Title: CELE_F56B3.4 (RNA polymerase II-associated protein 1 N-terminal domain-containing protein), Caenorhabditis elegans [H2L086]

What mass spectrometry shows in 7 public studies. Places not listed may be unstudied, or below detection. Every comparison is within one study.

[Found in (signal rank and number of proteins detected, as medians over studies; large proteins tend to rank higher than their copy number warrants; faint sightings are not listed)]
• whole animal [#1700 of 5200 (2 studies, 1200 to 2300)]
• young adult [#2700 of 5400 (1 study)]
• whole organism [#3300 of 5200 (2 studies, 3200 to 3500)]

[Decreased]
• insoluble protein aggregates from Caenorhabditis elegans; day 6 vs day 0, wild type: 1.5-fold (n=3)

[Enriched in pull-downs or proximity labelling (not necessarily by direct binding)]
• streptavidin pull-downs of biotinylated proteins from whole Caenorhabditis elegans animals; DAF-16::TurboID pull-down vs control line pull-down, wild-type background: 65-fold (n=3)
• streptavidin pull-downs of biotinylated proteins from whole Caenorhabditis elegans animals; DAF-16::TurboID pull-down in daf-2(e1370) vs control line pull-down: 70-fold (n=3)